== vps33a (Vacuolar protein sorting-associated protein 33A), Danio rerio ==

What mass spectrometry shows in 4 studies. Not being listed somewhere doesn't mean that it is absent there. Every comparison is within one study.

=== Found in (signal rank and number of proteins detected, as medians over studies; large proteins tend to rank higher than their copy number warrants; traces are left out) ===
- embryo — #2500 of 3800 (1 study)
- sperm — #2900 of 4700 (1 study)
- atrium — #3400 of 5300 (1 study)
- ventricle — #3400 of 5000 (1 study)
- PAC2 cells — #3800 of 6400 (1 study)